== Lipase maturation factor 2 (LMF2) in Homo sapiens (entries 1 to 212 of 638) ==

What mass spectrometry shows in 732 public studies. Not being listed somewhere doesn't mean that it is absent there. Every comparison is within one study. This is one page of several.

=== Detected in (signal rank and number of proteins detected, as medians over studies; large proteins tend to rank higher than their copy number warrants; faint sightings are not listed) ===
Merkel cell carcinoma xenograft tumor (Homo sapiens with Mus musculus); rank 260 of 11000 (1 study)
3D bone model; rank 190 of 3300 (1 study)
exocrine pancreas parenchyma; rank 160 of 2500 (1 study)
osteoblasts; rank 580 of 7100 (1 study)
MDA-MB-435 cells; rank 310 of 2000 (1 study)
brain organoids (Homo sapiens with Oropouche virus); rank 540 of 5200 (1 study)
LX-2 cells; rank 760 of 7300 (2 studies, 360 to 1200)
hepatic stellate cells; rank 800 of 6400 (1 study)
iPSC-derived endothelial cells; rank 860 of 6700 (1 study)
bone marrow mesenchymal stem cells; rank 840 of 5500 (2 studies, 830 to 850)
HFF-1 cells (Homo sapiens with Monkeypox virus); rank 630 of 3000 (1 study)
bile duct; rank 800 of 4600 (1 study)
monocytes (Homo sapiens with Zika virus); rank 670 of 2800 (1 study)
PEO1 cells; rank 1000 of 6300 (1 study)
liver sinusoidal endothelial cells; rank 1000 of 6800 (1 study)
valve interstitial cells; rank 1200 of 7600 (1 study)
Tig120 fibroblasts; rank 800 of 3500 (1 study)
bone marrow stromal stem cells; rank 870 of 3700 (1 study)
entorhinal cortex; rank 1000 of 4800 (1 study)
pancreas; rank 990 of 4500 (5 studies, 900 to 2700)
glioblastoma stem cells; rank 810 of 2900 (2 studies, 650 to 970)
CD8+ CAR-T cells; rank 1300 of 6400 (1 study)
N/TERT-1 keratinocytes; rank 1400 of 6900 (1 study)
prostate tumor orthograft (Homo sapiens with Mus musculus); rank 900 of 3000 (1 study)
CD4+ CAR-T cells; rank 1200 of 5100 (1 study)
head and neck squamous cell carcinoma tumor; rank 1600 of 9200 (1 study)
SaOS-2 cells; rank 1400 of 7000 (1 study)
SK-MEL-28 cells; rank 1500 of 7000 (2 studies, 1100 to 1900)
exocrine pancreas; rank 1400 of 5800 (2 studies)
olfactory mucosa; rank 1000 of 3300 (1 study)
HSMM-C3 cells; rank 1200 of 4100 (1 study)
synovial membrane; rank 1600 of 7000 (1 study)
induced hepatocytes; rank 1400 of 5900 (1 study)
Mast97 cells; rank 1800 of 8700 (1 study)
WI-38 cells; rank 960 of 2500 (1 study)
thoracic aorta; rank 1600 of 6800 (1 study)
iPSC-derived astrocytes; rank 1600 of 6800 (4 studies, 630 to 2700)
BT-549 cells; rank 1600 of 7000 (3 studies, 890 to 2800)
JHOC-5 cells; rank 1600 of 6900 (2 studies)
bladder cancer cell lines; rank 1400 of 4900 (1 study)
TIG-3 cells; rank 1600 of 6700 (1 study)
SK-MEL-239 cells; rank 1300 of 4700 (1 study)
pancreatic islets; rank 1500 of 5800 (2 studies, 1100 to 1800)
SCaBER cells; rank 1500 of 5400 (1 study)
granulosa cells; rank 1400 of 4600 (3 studies, 420 to 1400)
medulloblastoma tumor; rank 1900 of 8300 (1 study)
BJ fibroblasts; rank 1000 of 2500 (1 study)
iPSC-derived cardioids; rank 1400 of 4600 (1 study)
OV231 cells; rank 1800 of 7200 (1 study)
skin tumor; rank 1700 of 6500 (1 study)
BE(2)-C cells; rank 1800 of 7400 (1 study)
podocytes; rank 1100 of 2700 (2 studies, 1000 to 1100)
skin fibroblasts; rank 1400 of 4300 (8 studies, middle half 1200 to 1700)
pericytes; rank 1700 of 6500 (1 study)
MFM223 and MDA-MB-231 cells; rank 1800 of 6900 (1 study)
iPSC-derived astrocytes (Homo sapiens with JC polyomavirus); rank 1900 of 7600 (1 study)
limbal epithelial stem cells; rank 1400 of 4100 (1 study)
Ewing sarcoma xenograft tumors (Homo sapiens with Mus musculus); rank 1600 of 5600 (1 study)
hepatic progenitor cells; rank 1300 of 3400 (1 study)
hepatocyte-like cells; rank 1300 of 3300 (1 study)
germinal vesicle oocytes; rank 1700 of 6000 (1 study)
hepatocytes; rank 1500 of 4300 (6 studies, 1200 to 1900)
differentiated neural progenitor cells; rank 1800 of 5900 (1 study)
MAST109 cells; rank 2100 of 8700 (1 study)
MNT-1 cells; rank 1800 of 5800 (2 studies, 1300 to 2200)
cultured cancer cells; rank 2100 of 8300 (1 study)
glioma stem cells; rank 2000 of 7000 (3 studies, 1600 to 4400)
umbilical vein endothelial cells; rank 1800 of 5900 (3 studies, 1700 to 2800)
Calu-3 cells; rank 2000 of 7400 (2 studies)
hepatocyte spheroids; rank 1400 of 3700 (1 study)
2-cell embryo; rank 1900 of 6100 (1 study)
fibroblasts; rank 2000 of 6800 (5 studies, 890 to 4700)
gingival fibroblasts (Homo sapiens with Human alphaherpesvirus 1); rank 1700 of 5200 (1 study)
Huh7 cells (Homo sapiens with Severe acute respiratory syndrome coronavirus 2); rank 2100 of 7600 (1 study)
adipose-derived stem cells; rank 1300 of 3100 (1 study)
NCI-H23 cells; rank 1900 of 6100 (2 studies, 1700 to 2100)
vertebra bone marrow; rank 1800 of 5400 (1 study)
osteosarcoma cells; rank 2100 of 7100 (1 study)
astrocytes (Homo sapiens with Severe acute respiratory syndrome coronavirus 2); rank 1800 of 5600 (1 study)
Calu-3 cells (Homo sapiens with Severe acute respiratory syndrome coronavirus 2); rank 2100 of 7400 (4 studies, 1900 to 2500)
BJ-5ta cells; rank 2000 of 6400 (1 study)
dermal fibroblasts; rank 1800 of 5300 (8 studies, middle half 1300 to 2400)
olfactory neuroepithelial cells; rank 1300 of 2900 (1 study)
liver spheroids; rank 1900 of 5900 (1 study)
K029A cells; rank 2000 of 6600 (1 study)
pancreatic tumor; rank 2300 of 8200 (2 studies)
pancreatic stroma; rank 1100 of 2000 (1 study)
primary hepatocytes; rank 1900 of 5400 (2 studies, 1800 to 1900)
UPMD2 cells; rank 1400 of 3200 (1 study)
blood outgrowth endothelial cells; rank 2300 of 8300 (1 study)
astrocytes (Homo sapiens with Human immunodeficiency virus 1 with Severe acute respiratory syndrome coronavirus 2); rank 1900 of 5600 (1 study)
astrocytes; rank 1800 of 4800 (2 studies, 1400 to 2200)
pelvis bone marrow; rank 1900 of 5500 (1 study)
myoblasts (Homo sapiens with Zika virus); rank 1500 of 3300 (1 study)
Huh7 cells (Homo sapiens with Dengue virus); rank 1100 of 1800 (1 study)
mesangial cells; rank 2200 of 6800 (1 study)
myotubes; rank 1600 of 3700 (2 studies, 1500 to 1700)
MKL-1 cells (Homo sapiens with Merkel cell polyomavirus); rank 1700 of 3900 (1 study)
skeletal muscle myotubes; rank 1600 of 3400 (2 studies, 1300 to 1800)
dermal lymphatic endothelial cells; rank 1800 of 4600 (1 study)
SiHa cells (Homo sapiens with Human papillomavirus type 16); rank 1700 of 3900 (1 study)
DAOY cells; rank 2300 of 7000 (1 study)
bone marrow mesenchymal stromal cells; rank 1900 of 4800 (2 studies, 1300 to 2400)
HMC3 cells; rank 2400 of 8100 (2 studies, 2100 to 2800)
BLM cells; rank 2400 of 7700 (1 study)
ovarian carcinoma; rank 1800 of 4400 (1 study)
NCI-H1975 cells; rank 2400 of 7900 (1 study)
cytotrophoblast progenitor cells; rank 1500 of 2900 (1 study)
craniopharyngioma; rank 1700 of 3600 (1 study)
pancreatic β-like cell spheroids; rank 1300 of 2400 (1 study)
ovary; rank 1700 of 3600 (2 studies, 1500 to 1800)
mesenchymal stem cells; rank 1900 of 4800 (4 studies, 1100 to 4000)
HEK293A cells; rank 1800 of 4400 (1 study)
A549 cells (Homo sapiens with Human adenovirus C serotype 5); rank 2100 of 5600 (1 study)
SNU-387 cells; rank 2200 of 6300 (2 studies, 1900 to 2600)
UPMM3 cells; rank 1600 of 3200 (1 study)
Huh7 cells (Homo sapiens with Zika virus); rank 1200 of 1800 (1 study)
OVCAR-3 cells; rank 2600 of 8700 (2 studies, 2100 to 3100)
iPSC-derived neural cells; rank 2500 of 8300 (1 study)
keratinocytes; rank 1700 of 3900 (4 studies, 1300 to 2900)
melanoma; rank 2400 of 7300 (3 studies, 2000 to 3700)
monocyte-derived macrophages; rank 2100 of 5700 (7 studies, 960 to 3500)
OMM2.5 cells; rank 1600 of 3400 (1 study)
aortic valve; rank 1800 of 3800 (1 study)
SK-OV-3 cells; rank 2000 of 4800 (3 studies, 1700 to 2700)
C-28/I2 cells; rank 1800 of 3800 (1 study)
WaGa cells (Homo sapiens with Merkel cell polyomavirus); rank 1800 of 4200 (1 study)
CaOV3 cells; rank 2000 of 5000 (1 study)
medulloblastoma; rank 2500 of 7700 (2 studies, 1800 to 3200)
myoblasts; rank 1700 of 3400 (1 study)
NCI-H2030 cells; rank 2100 of 5600 (2 studies, 1600 to 2700)
bone marrow plasma cells; rank 2000 of 4900 (2 studies, 1900 to 2200)
pericytes (Homo sapiens with Human immunodeficiency virus 1 with Severe acute respiratory syndrome coronavirus 2); rank 2300 of 6500 (1 study)
organotypic epidermis; rank 2400 of 6700 (1 study)
amniotic fluid cells; rank 1500 of 2700 (1 study)
breast cell lines; rank 1400 of 2300 (1 study)
proximal tubular epithelial cells; rank 2300 of 6400 (1 study)
giant cell tumor of bone cells; rank 2400 of 7000 (1 study)
THP-1 cells; rank 2300 of 6000 (6 studies, 1400 to 4900)
coronary artery endothelial cells; rank 1700 of 3400 (2 studies, 1300 to 2200)
liver endothelial cells; rank 2700 of 8400 (1 study)
Huh7 cells (Homo sapiens with Poliovirus); rank 1200 of 1800 (1 study)
UPMM2 cells; rank 1600 of 3000 (1 study)
LPS141 cells; rank 2400 of 6600 (1 study)
lung microvascular endothelial cells; rank 2000 of 4600 (1 study)
Huh7 cells (Homo sapiens with MERS coronavirus); rank 2400 of 6900 (1 study)
foreskin fibroblasts; rank 1600 of 3000 (3 studies, 1400 to 2600)
testis; rank 2300 of 5700 (1 study)
KCNR cells; rank 2800 of 8700 (1 study)
metastatic pancreatic ductal adenocarcinoma tumor; rank 2500 of 7000 (1 study)
prostate cancer organoids; rank 2500 of 7100 (1 study)
Huh7 cells; rank 2600 of 7300 (10 studies, middle half 1500 to 3100)
coronary artery smooth muscle cells; rank 1800 of 3600 (2 studies, 1600 to 2100)
LM2 cells; rank 2600 of 7400 (1 study)
HFF-1 cells; rank 2100 of 4700 (4 studies, 690 to 3000)
pericytes (Homo sapiens with Severe acute respiratory syndrome coronavirus 2); rank 2400 of 6500 (1 study)
lung tumor; rank 2500 of 6600 (3 studies, 2100 to 3200)
SK-MEL-147 cells; rank 2700 of 8000 (1 study)
HBLAK cells; rank 1500 of 2400 (1 study)
DU145 cells; rank 2400 of 6200 (2 studies, 1400 to 3400)
LNCaP AI cells; rank 2500 of 6700 (1 study)
articular chondrocytes; rank 2600 of 7200 (1 study)
HUVEC; rank 2500 of 6500 (5 studies, 1400 to 3800)
IMR-90 cells; rank 2700 of 7500 (1 study)
cardiac endothelial cells; rank 2800 of 8400 (1 study)
CD8+ T cell clones; rank 1600 of 2800 (1 study)
aortic endothelial cells; rank 2400 of 6100 (2 studies, 1500 to 3300)
SNU-423 cells; rank 2500 of 6600 (1 study)
cholangiocytes; rank 2700 of 7500 (1 study)
lymphoma cell lines; rank 3000 of 9100 (1 study)
diffuse intrinsic pontine glioma cells; rank 1600 of 2600 (1 study)
jejunal enterocytes; rank 2400 of 6200 (1 study)
PeTa cells; rank 1900 of 3700 (1 study)
1BR3-hTERT cells; rank 2700 of 7400 (1 study)
A431 cells; rank 2800 of 7900 (3 studies, 2100 to 3600)
liver; rank 2200 of 4900 (14 studies, middle half 1700 to 2400)
HepG2 cells; rank 2500 of 6400 (16 studies, middle half 2000 to 3200)
endothelial cells; rank 2100 of 4300 (1 study)
CuFi-5 cells; rank 1900 of 3700 (1 study)
transplanted colon organoids; rank 2600 of 6700 (1 study)
cardiac fibroblasts; rank 1800 of 3200 (2 studies, 1500 to 2100)
SK-N-BE(2) cells; rank 2800 of 7600 (1 study)
MRC-5 cells; rank 2500 of 5900 (1 study)
293T cells; rank 2800 of 7600 (1 study)
brain microvascular endothelial cells; rank 2200 of 4900 (5 studies, 2100 to 2600)
cancer-associated fibroblasts; rank 2700 of 6700 (2 studies, 2000 to 3300)
subcutaneous adipose tissue; rank 2200 of 4800 (2 studies, 1700 to 2800)
MDA-MB-415 cells; rank 2100 of 4000 (1 study)
293T cells (Homo sapiens with Severe acute respiratory syndrome coronavirus 2); rank 2800 of 7600 (1 study)
A673 cells; rank 2500 of 5900 (2 studies, 2300 to 2700)
pancreatic stellate cells; rank 2100 of 4200 (1 study)
D283 Med cells; rank 3200 of 9600 (1 study)
kidney; rank 2400 of 5400 (2 studies, 1500 to 3300)
Caco-2 cells (Homo sapiens with Severe acute respiratory syndrome coronavirus 2); rank 2600 of 6300 (2 studies, 2400 to 2800)
sperm; rank 2600 of 6300 (2 studies, 2400 to 2800)
hTERT RPE-1 cells; rank 2900 of 7800 (2 studies)
kidney endothelial cells; rank 3000 of 8500 (1 study)
HFF-1 cells (Homo sapiens with Human betaherpesvirus 5); rank 2300 of 5100 (1 study)
midbrain organoids; rank 2600 of 6300 (1 study)
neural stem cells; rank 3000 of 8400 (2 studies, 2800 to 3300)
mature monocyte-derived dendritic cells; rank 2000 of 3800 (1 study)
GAMG cells; rank 2800 of 7000 (2 studies, 2100 to 3500)
placenta barrier model; rank 2800 of 7000 (1 study)
CD4+ T cells; rank 2900 of 7700 (2 studies, 2300 to 3600)
Hep3B2.1-7 cells; rank 2700 of 6600 (1 study)
HEK293 Flp-In cells; rank 3100 of 8400 (1 study)
breast tumor; rank 2500 of 5400 (2 studies, 1300 to 3600)
NCH82 cells; rank 1700 of 2600 (1 study)
lung endothelial cells; rank 3100 of 8500 (1 study)
glioblastoma cells; rank 2700 of 6400 (3 studies, 2000 to 2700)
Ishikawa cells; rank 2500 of 5400 (2 studies, 2200 to 2700)
HepaRG cells; rank 1600 of 2400 (1 study)